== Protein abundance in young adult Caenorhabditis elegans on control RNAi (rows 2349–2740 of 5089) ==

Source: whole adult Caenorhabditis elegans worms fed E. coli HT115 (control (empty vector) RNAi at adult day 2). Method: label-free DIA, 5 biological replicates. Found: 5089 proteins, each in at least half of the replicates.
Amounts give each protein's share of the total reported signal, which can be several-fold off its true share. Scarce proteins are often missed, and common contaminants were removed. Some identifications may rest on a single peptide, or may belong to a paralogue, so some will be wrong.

Gene,Protein,Abundance (ppm),Found in
algn-2,"Asparagine Linked Glycosylation (ALG) homolog, Nematode",42,5/5
cpr-5,Cathepsin B-like cysteine proteinase 5,42,5/5
vps-20,Related to yeast Vacuolar Protein Sorting factor,42,5/5
C17G10.2,Cns1/TTC4 wheel domain-containing protein,42,5/5
CELE_T04A11.2,Phenazine biosynthesis-like domain-containing protein,41,5/5
ethe-1,ETHE1 (Human ETHylmalonic Encephalopathy) homolog,41,5/5
F59B2.3,N-acetylglucosamine-6-phosphate deacetylase,41,5/5
CELE_T05F1.2,F-box associated domain-containing protein,41,5/5
CELE_D2085.3,Translation initiation factor eIF2B subunit epsilon,41,5/5
bca-1,Beta carbonic anhydrase 1,41,5/5
npp-19,Nucleoporin NUP35,41,5/5
CELE_D1081.7,HTH OST-type domain-containing protein,41,5/5
vps-26,Vacuolar protein sorting-associated protein 26,41,5/5
par-1,Serine/threonine-protein kinase par-1,41,5/5
apa-2,"AdaPtin, Alpha chain (Clathrin associated complex)",41,5/5
C18E9.5,Conserved domain protein,41,5/5
CELE_Y77E11A.2,NAD(+) kinase,41,5/5
glod-4,Glyoxalase 1,41,5/5
hoe-1,Zinc phosphodiesterase ELAC protein 2 homolog,41,5/5
CELE_F59A3.4,Zinc transporter ZIP11,41,5/5
C43H6.3,ANK_REP_REGION domain-containing protein,41,5/5
CELE_Y92H12A.5,tRNA (32-2'-O)-methyltransferase regulator THADA,41,5/5
aak-2,5'-AMP-activated protein kinase catalytic subunit alpha-2,41,5/5
CELE_F42G10.1,Peptidase_M13 domain-containing protein,41,5/5
mrps-23,Small ribosomal subunit protein mS23,41,5/5
mrpl-28,"Mitochondrial Ribosomal Protein, Large",41,5/5
set-27,SET (Trithorax/polycomb) domain containing,41,5/5
CELE_T21B10.3,THO complex subunit 2,41,5/5
twk-18,TWiK family of potassium channels protein 18,41,5/5
CELE_F32B5.6,BTB domain-containing protein,41,5/5
far-5,Fatty Acid/Retinol binding protein,41,5/5
CELE_F49E2.2,SH3 domain-containing protein,41,5/5
CELE_T22C1.6,Transport and Golgi organization protein 1 homolog,41,5/5
pps-1,Bifunctional 3'-phosphoadenosine 5'-phosphosulfate synthase pps-1,41,5/5
far-8,Fatty Acid/Retinol binding protein,41,5/5
cps-6,"Endonuclease G, mitochondrial",41,5/5
mesp-1,MEiotic SPindle,41,5/5
ZK550.6,Probable phytanoyl-CoA dioxygenase,41,5/5
chdp-1,Calponin homology domain-containing protein,41,5/5
del-6,DEgenerin Like,41,5/5
F44G4.1,Brix domain-containing protein F44G4.1,41,5/5
fbxa-65,F-box A protein,41,5/5
cdc-37,Probable Hsp90 co-chaperone cdc37,41,5/5
CELE_Y54E10A.6,B3/B4 tRNA-binding domain-containing protein,40,5/5
maph-1.3,Microtubule-Associated Protein Homolog,40,5/5
C16C10.4,Probable histone deacetylase complex subunit SAP18,40,5/5
rskn-2,Putative ribosomal protein S6 kinase alpha-2,40,5/5
sth-1,Novel protein,40,5/5
lst-4,Sorting nexin lst-4,40,5/5
tag-72,mRNA cap guanine-N(7) methyltransferase,40,5/5
C30H6.7,2-oxoacid dehydrogenase acyltransferase catalytic domain-containing protein,40,5/5
mpst-3,MercaptoPyruvate SulfurTransferase homolog,40,5/5
metr-1,Probable methionine synthase,40,5/5
metl-1,tRNA (guanine-N(7)-)-methyltransferase,40,5/5
lon-3,Cuticle collagen lon-3,40,5/5
odr-8,Ufm1-specific protease,40,5/5
C27A7.5,asparaginase,40,5/5
ttr-48,TransThyretin-Related family domain,40,5/5
mogs-1,Mannosyl-oligosaccharide glucosidase,40,5/5
CELE_T23B3.2,Plasma membrane proteolipid 3,40,4/5
CELE_F25E2.2,Abnormal cell migration protein 18-like fibronectin type I domain-containing protein,40,5/5
CELE_H43I07.3,dolichyl-phosphate beta-glucosyltransferase,40,5/5
CELE_K09G1.1,MARVEL domain-containing protein,40,5/5
CELE_ZK813.1,FIP (Fungus-Induced Protein) Related,40,5/5
mdt-9,Guanine nucleotide exchange factor MSS4,40,5/5
tin-9.2,Mitochondrial import inner membrane translocase subunit Tim10B,40,5/5
CELE_Y26E6A.3,Methyltransferase-like 26,40,5/5
acl-14,ACyLtransferase-like,40,5/5
CELE_T01C8.2,PHB domain-containing protein,40,5/5
hid-1,HID-1,40,5/5
ech-2,Enoyl-CoA Hydratase,40,5/5
tsp-8,Tetraspanin,40,5/5
tep-1,TEP (ThiolEster containing Protein),40,5/5
CELE_F54C9.3,Ovule protein,40,5/5
aakg-2,AMP-Activated protein Kinase Gamma subunit,40,5/5
ZK632.4,Probable mannose-6-phosphate isomerase,40,5/5
lys-7,Lysozyme-like protein 7,40,5/5
prp-3,Yeast PRP (Splicing factor) related,40,5/5
CELE_R05D11.4,Probable ATP-dependent RNA helicase DDX52,40,5/5
klp-7,Kinesin-like protein,40,5/5
dgn-1,DystroGlycaN,40,5/5
fdps-1,Farnesyl DiPhosphate Synthetase,40,5/5
prmt-3,PRotein arginine MethylTransferase,40,5/5
exos-1,Exosome complex component CSL4 homolog,40,5/5
mrpl-55,"Mitochondrial Ribosomal Protein, Large",40,5/5
CELE_Y54G11A.3,RNA helicase,40,5/5
hpo-31,"CCA tRNA nucleotidyltransferase 1, mitochondrial",39,5/5
atg-18,Autophagy-related protein 18,39,5/5
cyn-12,Peptidyl-prolyl cis-trans isomerase,39,5/5
CELE_ZK813.7,Neuropeptide-Like Protein,39,5/5
plrg-1,PLeiotropic ReGulator (Vertebrate) homolog,39,5/5
F10G2.1,UPF0376 protein F10G2.1,39,4/5
ges-1,Gut esterase 1,39,5/5
skr-3,Skp1-related protein,39,5/5
gcy-23,Receptor-type guanylate cyclase gcy-23,39,5/5
fce-1,CAAX prenyl protease 1 homolog,39,5/5
Y57E12AL.6,Uncharacterized protein,39,5/5
cec-5,C.Elegans Chromodomain protein,39,5/5
msp-55,Major sperm protein 55/57,39,5/5
spd-5,Spindle-defective protein 5,39,5/5
CELE_Y57A10A.27,Armadillo repeat-containing protein 4,39,5/5
CELE_Y71H2AM.9,"Proton-coupled zinc antiporter SLC30A9, mitochondrial",39,5/5
gly-5,Polypeptide N-acetylgalactosaminyltransferase 5,39,5/5
mrpl-14,"Mitochondrial Ribosomal Protein, Large",39,5/5
CELE_R08F11.4,Methyltransferase domain-containing protein,39,5/5
cpf-2,Cleavage and Polyadenylation Factor,39,5/5
CELE_ZK418.5,BOS complex subunit TMEM147,39,4/5
C44C10.9,CX domain-containing protein,39,5/5
glrx-22,Glutaredoxin domain-containing protein,39,5/5
CELE_W04G3.5,Ribose-phosphate pyrophosphokinase N-terminal domain-containing protein,39,5/5
CELE_ZK909.3,"Guanosine-3',5'-bis(diphosphate) 3'-pyrophosphohydrolase MESH1",39,5/5
dpf-2,Dipeptidyl peptidase family member 2,39,5/5
faah-4,Monoglyceride lipase faah-4,39,5/5
acdh-13,Acyl CoA DeHydrogenase,39,5/5
CELE_F09E5.7,PI31_Prot_N domain-containing protein,39,5/5
aakb-2,AMP-Activated Kinase Beta subunit,39,5/5
mrpl-19,Large ribosomal subunit protein bL19m,39,5/5
ufd-3,Ubiquitin fusion degradation protein 3 homolog,39,5/5
CELE_F07E5.5,CCHC-type domain-containing protein,39,5/5
F14E5.2,Golgi apparatus protein 1 homolog,39,5/5
faah-2,Fatty Acid Amide Hydrolase homolog,39,5/5
B0228.7,S-methyl-5'-thioadenosine phosphorylase,39,5/5
acsd-1,2-amino-3-carboxymuconate-6-semialdehyde decarboxylase,39,5/5
smu-1,Smu-1 suppressor of mec-8 and unc-52 protein,39,5/5
egg-6,Leucine-rich repeat-containing protein egg-6,38,5/5
cup-2,Derlin-1,38,5/5
CELE_Y116A8C.30,NADH dehydrogenase [ubiquinone] 1 alpha subcomplex subunit 12,38,5/5
lias-1,"Lipoyl synthase, mitochondrial",38,5/5
F54C8.7,Uncharacterized protein F54C8.7,38,5/5
dpy-30,Dosage compensation protein dpy-30,38,5/5
CELE_F42F12.4,"1,2-dihydroxy-3-keto-5-methylthiopentene dioxygenase",38,5/5
B0207.6,GPN-loop GTPase 2,38,5/5
ncx-1,Na/Ca eXchangers,38,5/5
tps-2,"Alpha,alpha-trehalose-phosphate synthase [UDP-forming] 2",38,5/5
CELE_Y51H7C.13,CC domain-containing protein,38,5/5
C31H5.6,BAAT/acyl-CoA thioester hydrolase protein,38,5/5
mrps-30,"Mitochondrial Ribosomal Protein, Small",38,5/5
ZK1320.3,Uncharacterized protein ZK1320.3,38,5/5
emc-6,EMC Endoplasmic Membrane protein Complex (Yeast EMC) homolog,38,5/5
obr-4,Oxysterol-binding protein,38,5/5
CELE_F18C12.3,Serum response factor-binding protein 1,38,5/5
dct-11,"DAF-16/FOXO Controlled, germline Tumor affecting",38,5/5
CELE_K05C4.5,WD_REPEATS_REGION domain-containing protein,38,5/5
rbd-1,RBD (RNA binding domain) protein,38,5/5
ZK1236.5,Uncharacterized protein ZK1236.5,38,5/5
CELE_R07E3.1,Pept_C1 domain-containing protein,38,5/5
CELE_D2045.2,Proteasome component Ecm29 N-terminal domain-containing protein,38,5/5
ain-1,ALG-1 INteracting protein,38,5/5
CELE_F43C9.2,EF-hand domain-containing protein,38,5/5
pmp-2,Peroxisomal Membrane Protein related,38,5/5
C29F3.7,CUB-like domain-containing protein,38,5/5
CELE_F55B11.2,DUF19 domain-containing protein,38,5/5
npp-18,Nucleoporin SEH1,38,5/5
lon-8,Protein lon-8,38,5/5
cutc-1,Copper homeostasis protein cutC homolog,38,5/5
tnt-3,TropoNin T,38,5/5
spk-1,Serine/threonine-protein kinase spk-1,38,5/5
exos-7,EXOSome (Multiexonuclease complex) component,38,5/5
CELE_Y69A2AR.16,Exportin-4,38,5/5
CELE_F02E9.1,Vacuolar ATPase assembly protein VMA22,38,5/5
lem-2,LEM protein 2,38,5/5
heh-1,Putative protein heh-1,38,5/5
CELE_K10C3.5,Elongation factor-like 1,38,5/5
cyn-11,Peptidyl-prolyl cis-trans isomerase 11,37,5/5
CELE_K07C5.2,NADP-dependent oxidoreductase domain-containing protein,37,5/5
vps-60,Related to yeast Vacuolar Protein Sorting factor,37,5/5
ugt-12,UDP-GlucuronosylTransferase,37,5/5
rpb-3,RNA Polymerase II (B) subunit,37,5/5
CELE_F48C1.6,OCIA domain-containing protein,37,5/5
trpp-1,TRansport Protein Particle,37,5/5
C53H9.2,Large subunit GTPase 1 homolog,37,5/5
unc-45,UNC-45,37,5/5
pabp-2,PolyA Binding Protein (Nuclear),37,5/5
CELE_H04M03.3,"DeHydrogenases, Short chain",37,5/5
ctsa-3.1,Serine carboxypeptidase ctsa-3.1,37,5/5
daz-1,DAZ protein 1,37,5/5
CELE_F37H8.3,HAD family phosphatase,37,5/5
mff-2,Mitochondrial Fission Factor,37,5/5
riok-1,Serine/threonine-protein kinase RIO1,37,5/5
msp-3,Major sperm protein 3,37,5/5
pafo-1,RNA polymerase II-associated factor 1 homolog,37,5/5
eas-1,Probable Golgi transport protein 1,37,5/5
CELE_K11H12.8,Growth hormone-inducible transmembrane protein,37,5/5
erh-1,Enhancer of rudimentary homolog,37,5/5
mdt-15,Mediator of RNA polymerase II transcription subunit 15,37,5/5
CELE_W06B4.1,Lipase_3 domain-containing protein,37,5/5
ndx-9,NAD-capped RNA hydrolase ndx-9,37,5/5
itx-1,InTestinal NeureXin-like,37,5/5
CELE_F26F4.12,ANK_REP_REGION domain-containing protein,37,5/5
tac-1,Transforming acid coiled-coil-containing protein 1,37,5/5
pkc-2,Protein kinase C-like 2,37,5/5
CELE_F20D1.3,Protein Skeletor,37,5/5
mpk-1,Mitogen-activated protein kinase mpk-1,37,5/5
C18A11.1,Activator of Hsp90 ATPase homolog 1-like protein,37,5/5
ymel-1,ATP-dependent zinc metalloprotease YME1 homolog,37,5/5
dph-1,2-(3-amino-3-carboxypropyl)histidine synthase subunit 1,37,5/5
zig-7,Zwei Ig domain protein zig-7,36,5/5
CELE_D2030.2,"ATP-dependent Clp protease ATP-binding subunit clpX-like, mitochondrial",36,5/5
F09E5.8,Pyridoxal phosphate homeostasis protein,36,5/5
perm-2,PERMeable eggshell,36,5/5
CELE_H34I24.2,CUB domain-containing protein,36,5/5
ncbp-2,Nuclear cap-binding protein subunit 2,36,5/5
rsd-6,Tudor domain-containing protein,36,5/5
hcf-1,Host cell factor homolog hcf-1,36,5/5
CELE_ZK228.3,YitH/HolE acetyltransferase (GNAT) domain-containing protein,36,5/5
dhs-9,"DeHydrogenases, Short chain",36,5/5
exos-4.1,Putative exosome complex component RRP41,36,5/5
CELE_F56C9.6,LsmAD domain-containing protein,36,5/5
C35D10.1,ER membrane protein complex subunit 7 homolog,36,5/5
ugt-58,Putative UDP-glucuronosyltransferase ugt-58,36,5/5
gba-1,Putative glucosylceramidase 1,36,5/5
rpb-11,Probable DNA-directed RNA polymerase II subunit RPB11,36,5/5
unc-57,Endophilin-A homolog,36,5/5
tag-196,Cathepsin F,36,5/5
CELE_Y39B6A.10,Uncharacterized protein,36,5/5
CELE_T12G3.4,Strictosidine synthase conserved region domain-containing protein,36,5/5
ero-1,Endoplasmic reticulum oxidoreductin-1,36,5/5
F13C5.5,Uncharacterized protein F13C5.5,36,5/5
CELE_M60.2,EndoU domain-containing protein,36,5/5
mrps-31,Small ribosomal subunit protein mS31,36,5/5
mct-2,MonoCarboxylate Transporter family,36,5/5
pmp-3,Peroxisomal Membrane Protein related,36,5/5
CELE_T21F4.1,Uncharacterized protein,36,5/5
CELE_F13H8.2,Small-subunit processome Utp12 domain-containing protein,36,5/5
R107.2,ATP-dependent (S)-NAD(P)H-hydrate dehydratase,36,5/5
dnj-9,DNaJ domain (Prokaryotic heat shock protein),36,5/5
aman-2,Alpha-mannosidase,36,5/5
csc-1,Chromosome segregation and cytokinesis defective protein 1,36,5/5
ssp-16,Sperm-specific class P protein 16,36,5/5
CELE_ZK550.3,Peptidase M3A/M3B catalytic domain-containing protein,36,5/5
ttr-44,TransThyretin-Related family domain,36,5/5
mrpl-11,Large ribosomal subunit protein uL11m,36,5/5
cas-2,Adenylyl cyclase-associated protein,36,5/5
bli-4,Endoprotease bli-4,36,5/5
pcp-5,Prolyl carboxy peptidase like protein 5,35,5/5
klc-2,Kinesin light chain,35,5/5
C17C3.1,Palmitoyl-CoA hydrolase,35,5/5
cex-1,Calexcitin-1,35,5/5
CELE_F40A3.2,EGF-like domain-containing protein,35,5/5
unc-101,AP-1 complex subunit mu-1-I,35,5/5
CELE_F20A1.10,Transcellular chaperone signaling (X)cross tissue,35,4/5
unc-33,Protein unc-33,35,5/5
CELE_Y56A3A.7,Homeobox protein cut-like,35,5/5
CELE_Y25C1A.7,Protein YIPF,35,5/5
zig-9,2 (Zwei) IG domain protein,35,5/5
C01B10.6,EGF-like domain-containing protein,35,5/5
Y110A2AR.3,NECAP PHear domain-containing protein,35,5/5
dnj-2,DnaJ homolog dnj-2,35,5/5
rfc-4,Replication factor C subunit 4,35,5/5
CELE_F11A3.2,Translation initiation factor eIF2B subunit delta,35,5/5
CELE_T01H8.2,Serine racemase,35,5/5
CELE_Y95B8A.8,DZF domain-containing protein,35,5/5
CELE_T13H5.4,Matrin-type domain-containing protein,35,5/5
baf-1,Barrier-to-autointegration factor 1,35,5/5
hmgs-1,Hydroxymethylglutaryl-CoA synthase,35,5/5
ubc-1,Ubiquitin-conjugating enzyme E2 1,35,5/5
vem-1,Protein vem-1,35,5/5
C46C2.2,Major facilitator superfamily (MFS) profile domain-containing protein,35,5/5
CELE_F23B12.4,ShKT domain-containing protein,35,5/5
vps-37,Related to yeast Vacuolar Protein Sorting factor,35,5/5
mspn-1,Mitochondrial sorting homolog,35,5/5
CELE_T19D12.1,VWFA domain-containing protein,35,5/5
C01A2.4,Charged multivesicular body protein 2b,35,5/5
CELE_Y12A6A.1,TPM domain-containing protein,35,5/5
C37H5.13,Acyl-coenzyme A thioesterase 8,35,5/5
fis-2,FIS1-related protein fis-2,35,5/5
aqp-4,AQuaPorin or aquaglyceroporin related,35,5/5
cpz-2,CathePsin Z,35,5/5
klp-16,Kinesin-like protein,35,5/5
CELE_W06A7.2,Uncharacterized protein,35,5/5
lig-1,DNA ligase 1,34,5/5
cdc-5l,Cell Division Cycle related,34,5/5
gld-2,Poly(A) RNA polymerase gld-2,34,5/5
sdz-31,SKN-1 Dependent Zygotic transcript,34,5/5
repo-1,REversed POlarity in early embryos,34,5/5
coq-6,"Ubiquinone biosynthesis monooxygenase COQ6, mitochondrial",34,5/5
pxl-1,Paxillin homolog 1,34,5/5
CELE_ZK185.3,Glycine N-acyltransferase-like protein,34,5/5
atgp-1,Amino acid Transporter GlycoProtein subunit,34,5/5
inx-16,Innexin-16,34,5/5
nstp-4,UDP-N-acetylglucosamine/UDP-N-acetylgalactosamine transporter nstp-4,34,5/5
dnj-23,DNaJ domain (Prokaryotic heat shock protein),34,5/5
ipla-1,Intracellular phospholipase A1,34,5/5
sacy-1,Suppressor of ACY-4 sterility,34,5/5
rab-14,RAB family,34,5/5
ppat-1,Amidophosphoribosyltransferase,34,5/5
mrpl-22,"Mitochondrial Ribosomal Protein, Large",34,5/5
ugt-31,UDP-GlucuronosylTransferase,34,5/5
CELE_W09D10.4,Protein phosphatase,34,5/5
CELE_Y47D9A.1,Nucleotidyl transferase domain-containing protein,34,5/5
CELE_M04F3.4,EF-hand domain-containing protein,34,5/5
sago-1,Piwi-like protein,34,5/5
cpr-4,Cathepsin B-like cysteine proteinase 4,34,5/5
C45E5.1,Glycerol-3-phosphate phosphatase,34,5/5
ain-2,ALG-1 INteracting protein,34,5/5
C07H6.2,E3 ubiquitin-protein ligase PPP1R11,34,5/5
CELE_F37C4.6,Pyridine nucleotide-disulfide oxidoreductase domain-containing protein 2,34,5/5
CELE_F10D11.6,BPI1 domain-containing protein,33,5/5
perm-1,PERMeable eggshell,33,5/5
CELE_Y45F10D.4,NIF system FeS cluster assembly NifU N-terminal domain-containing protein,33,4/5
rho-1,Ras-like GTP-binding protein rhoA,33,5/5
CELE_F10B5.8,Integrator complex subunit 11,33,5/5
icln-1,ICLN (ICLn) ion channel homolog,33,5/5
ife-4,Eukaryotic translation initiation factor 4E-4,33,5/5
nft-1,Nitrilase and fragile histidine triad fusion protein NitFhit,33,5/5
C30F12.5,AbLIM_anchor domain-containing protein,33,5/5
elpc-1,Elongator complex protein 1,33,5/5
CELE_Y58A7A.1,Copper transport protein,33,5/5
CELE_F54F7.3,DUF19 domain-containing protein,33,5/5
pes-8,Patterned Expression Site,33,5/5
R05G6.4,Nitric oxide synthase-interacting protein homolog,33,5/5
szy-20,Suppressor of zyg-1 protein 20,33,5/5
B0035.1,BED-type domain-containing protein,33,5/5
B0035.13,Fungal lipase-type domain-containing protein,33,5/5
Y92H12BL.4,MTTase N-terminal domain-containing protein,33,5/5
ula-1,NEDD8-activating enzyme E1 regulatory subunit,33,5/5
CELE_F28B3.10,Chloride channel protein CLC-d,33,5/5
C25H3.4,SUI1 domain-containing protein,33,5/5
ttll-12,Tubulin--tyrosine ligase-like protein 12,33,5/5
cest-33,Esterase cest-33,33,5/5
CELE_F55A12.5,Telomere_reg-2 domain-containing protein,33,5/5
crn-2,Cell death-related nuclease 2,33,5/5
dnj-20,DnaJ homolog dnj-20,33,5/5
aly-1,Ref/ALY RNA export adaptor family,33,5/5
CELE_F55G11.4,CUB-like domain-containing protein,33,5/5
ebp-1,Microtubule End Binding Protein,33,5/5
usip-1,U6 snRNA-specific terminal uridylyltransferase,33,5/5
hsb-1,Heat Shock factor Binding protein,33,5/5
natc-2,N-alpha-AcetylTransferase C complex subunit,33,5/5
jmjd-5,JuMonJi (Transcription factor) Domain protein,33,4/5
ufbp-1,DDRGK domain-containing protein 1,33,5/5
cca-1,"Calcium Channel, Alpha subunit",33,3/5
tdp-1,Tar DNA-binding protein homolog 1,33,5/5
col-179,COLlagen,33,5/5
CELE_K01D12.15,DNA-binding protein,33,5/5
dcs-1,m7GpppX diphosphatase,33,5/5
CELE_ZK1127.6,Uncharacterized protein,33,5/5
C27A7.6,MFS domain-containing protein,33,5/5
mrpl-50,"Mitochondrial Ribosomal Protein, Large",33,5/5
CELE_ZC449.8,Uncharacterized protein,33,5/5
CELE_H14E04.2,Winged helix-turn-helix domain-containing protein,33,5/5
stc-1,STCH (Truncated HSP) family,33,5/5
CELE_F25G6.9,Signal recognition particle 14 kDa protein,33,5/5
syx-7,t-SNARE coiled-coil homology domain-containing protein,32,5/5
CELE_K11D12.7,BPTI/Kunitz inhibitor domain-containing protein,32,5/5
pho-11,Putative acid phosphatase 11,32,5/5
K02C4.3,Probable ubiquitin carboxyl-terminal hydrolase K02C4.3,32,5/5
F33D4.4,Putative sphingolipid delta(4)-desaturase,32,5/5
prp-31,Yeast PRP (Splicing factor) related,32,5/5
R74.7,Putative tRNA (cytidine(32)/guanosine(34)-2'-O)-methyltransferase,32,5/5
sec-31,Yeast SEC homolog,32,5/5
tag-281,Uncharacterized protein,32,5/5
CELE_R166.2,Cleft lip and palate transmembrane protein 1 homolog,32,5/5
atg-4.1,Cysteine protease atg-4.1,32,5/5
CELE_F35E12.6,CUB-like domain-containing protein,32,5/5
swt-3,Sugar transporter SWEET,32,3/5
clh-1,Chloride channel protein,32,5/5
C08B11.9,Uncharacterized protein C08B11.9,32,5/5
dtmk-1,Thymidylate kinase,32,5/5
tag-273,LIM zinc-binding domain-containing protein,32,5/5
cid-1,Caffeine Induced Death (S. pombe Cid) homolog,32,5/5
dcr-1,Endoribonuclease dcr-1,32,5/5
ntl-2,NOT-Like (Yeast CCR4/NOT complex component),32,5/5
fust-1,FUS/TLS RNA binding protein homolog,32,4/5
coq-1,COenzyme Q (Ubiquinone) biosynthesis,32,5/5
unc-61,Septin,32,5/5
C05C8.2,KRR1 small subunit processome component,32,5/5
mrps-6,"Mitochondrial Ribosomal Protein, Small",32,5/5
CELE_F40F4.7,N-terminal methionine N(alpha)-acetyltransferase NatE,32,5/5
CELE_F01G4.4,CNH domain-containing protein,32,5/5
CELE_W04D2.4,C2H2-type domain-containing protein,32,5/5
prp-17,Yeast PRP (Splicing factor) related,32,5/5
san-1,BUB1 N-terminal domain-containing protein,32,5/5
CELE_R74.8,RING-type domain-containing protein,32,5/5
poml-3,PON (Paraoxonase) and MEC-6 Like,32,5/5
cor-1,Coronin-like protein cor-1,32,5/5
CELE_W02D3.12,"Succinate dehydrogenase assembly factor 4, mitochondrial",32,4/5
rab-10,Ras-related protein Rab-10,32,5/5
CELE_Y49E10.4,protein disulfide-isomerase,32,5/5
CELE_H05C05.1,RRM domain-containing protein,32,5/5
cash-1,CKA And Striatin Homolog,32,5/5
thn-2,THaumatiN family,32,5/5
acox-3,Acyl-coenzyme A oxidase acox-3,32,5/5
CELE_Y38C1AA.7,DUF7087 domain-containing protein,32,4/5
CELE_F13D12.5,Transmembrane protein,32,5/5
mrps-2,"Mitochondrial Ribosomal Protein, Small",32,5/5
CELE_M05D6.5,HIG1 domain-containing protein,32,5/5
spp-15,SaPosin-like Protein family,31,5/5
CELE_Y39B6A.3,"Iron-sulfur cluster assembly 1 homolog, mitochondrial",31,5/5
C27F2.4,Methyltransferase BUD23,31,5/5
Y75B8A.31,FAM172 family protein homolog Y75B8A.31,31,5/5
unc-115,Actin-binding lim zn-finger protein limatin involved in axon guidance,31,5/5